## TG 16:1_30:2

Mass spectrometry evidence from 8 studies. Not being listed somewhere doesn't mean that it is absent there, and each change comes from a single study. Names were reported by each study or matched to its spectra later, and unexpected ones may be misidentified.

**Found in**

• blood plasma (Homo sapiens) [3 studies]
• blood serum (Homo sapiens) [1 study]
• umbilical cord blood plasma (Homo sapiens) [1 study]
• A549 cells (Homo sapiens) [1 study]
• liver (Mus musculus) [1 study]

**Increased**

• doxycycline vs no doxycycline, luciferase construct, in human A549 lung cancer cells with doxycycline-inducible NRF2 shRNA and rescue construct: 1.6× (n=4)
• TLR4 ligand (48 h) vs no ligand, both preloaded with acetylated LDL, in bone marrow-derived macrophages from male C57BL/6J mice: quantified only in TLR4 + AcLDL (n=4)
• TLR7 ligand (48 h) vs no ligand, both preloaded with acetylated LDL, in bone marrow-derived macrophages from male C57BL/6J mice: quantified only in TLR7 + AcLDL (n=4)

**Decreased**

• chronic 10% CCl4 vs olive oil control, in liver of adult male mice: 2.5× (n=6)